Title: Mus musculus Sorting nexin-11 (Snx11)

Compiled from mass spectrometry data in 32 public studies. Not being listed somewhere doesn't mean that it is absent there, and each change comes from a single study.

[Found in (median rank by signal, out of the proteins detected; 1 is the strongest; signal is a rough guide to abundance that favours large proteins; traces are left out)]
- late 1-cell embryo: rank 1700 of 5200 (2 studies, 1300 to 2000)
- late 2-cell embryo: rank 1800 of 5200 (2 studies, 1500 to 2000)
- MII oocytes: rank 1800 of 5200 (2 studies, 1500 to 2100)
- B cells: rank 2200 of 7500 (1 study)
- oocytes: rank 1600 of 3700 (3 studies, 1500 to 4000)
- full-grown oocytes: rank 2100 of 3800 (2 studies, 2000 to 2100)
- 1-cell embryo: rank 1700 of 2500 (1 study)
- splenic red pulp macrophages: rank 3200 of 6400 (1 study)
- mini-oocytes: rank 3100 of 6000 (1 study)
- cortical neurons: rank 4400 of 8600 (1 study)
- mast cells: rank 4200 of 6600 (1 study)
- spinal cord stem cell cultures: rank 4600 of 7700 (1 study)
- cortex: rank 4400 of 6700 (1 study)
- Neuro-2a cells: rank 4600 of 7200 (2 studies, 4500 to 4700)
- brain: rank 4800 of 7500 (4 studies, 4600 to 5600)
- testis: rank 5300 of 8400 (1 study)
- podocytes: rank 5000 of 7400 (1 study)
- gonadal white adipocytes: rank 5300 of 7600 (1 study)
- embryonic fibroblasts: rank 5700 of 8600 (2 studies, 5200 to 6100)
- activated B cells: rank 5400 of 7800 (2 studies, 4900 to 5900)
- subcutaneous adipose tissue: rank 6100 of 8700 (1 study)
- visceral adipose tissue: rank 6100 of 8700 (1 study)

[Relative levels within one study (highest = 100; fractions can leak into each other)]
- late 1-cell embryo 100, MII oocytes 96, late 2-cell embryo 94, 4-cell embryo 86, down to blastocyst 12

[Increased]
- B cells purified from lymph nodes of adult C57BL/6 mice | anti-CD40 (40 h) vs naive | 1.8× (n=3)
- B cells purified from lymph nodes of adult C57BL/6 mice | anti-IgM (40 h) vs naive | 2.4× (n=3)
- B cells purified from lymph nodes of adult C57BL/6 mice | anti-IgM + anti-CD40 (40 h) vs naive | 2.7× (n=3)
- decellularized extracellular matrix of colon from mice | DSS colitis day 10 vs healthy | 1.8× (n=5)
- mouse embryonic stem cells (E14TG2a) differentiated towards epiblast-like cells | 48 h of epiblast-like cell induction vs untreated | 2.4× (n=4)
- mouse Hepa1-6 hepatoma cells | 6-AN/Cys@ZIF-8 (24 h) vs untreated | 1.5× (n=4)
- cultured primary mouse mast cells | IgE and IL-4 vs untreated | 1.9× (n=4)
- oocytes isolated from mouse ovaries | postnatal day 5 vs day 2 | 1.6× (n=6)
- oocytes isolated from mouse ovaries | postnatal day 15 vs day 10 | 3.1× (n=6)
- sorted male germ cells from mouse testis | zygotene vs leptotene spermatocytes | 4.2× (n=3)

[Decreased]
- splenic CD23+ B cells from mice, purified and stimulated in vitro | TLR9 ligand added vs none, in wild-type B cells stimulated with anti-IgM and anti-CD40 | 1.8× (n=4)
- splenic CD23+ B cells from mice, purified and stimulated in vitro | TLR9 ligand added vs none, in Rock1 knockout B cells stimulated with anti-IgM and anti-CD40 | 1.7× (n=4)
- oocyte-like cells (mini-oocytes) induced in culture from mouse embryonic stem cells vs fully grown oocytes collected from ovaries of mice | 4F mini-oocytes (day 21) vs in vivo fully grown oocytes | 2.3× (n=3)
- oocyte-like cells (mini-oocytes) induced in culture from mouse embryonic stem cells vs fully grown oocytes collected from ovaries of mice | 8F mini-oocytes (day 21) vs in vivo fully grown oocytes | 3.3× (n=3)

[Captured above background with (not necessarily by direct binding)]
- anti-HA lysosome immunoprecipitates from mouse Neuro-2a neuroblastoma cells | TMEM192-3xHA anti-HA LysoIP vs untagged background, cells without human APOE | 29× (n=3)
- anti-HA lysosome immunoprecipitates from mouse Neuro-2a neuroblastoma cells | TMEM192-3xHA anti-HA LysoIP vs untagged background, cells expressing human APOE3 | 12× (n=3)
- anti-HA lysosome immunoprecipitates from mouse Neuro-2a neuroblastoma cells | TMEM192-3xHA anti-HA LysoIP vs untagged background, cells expressing human APOE4 | 7.4× (n=3)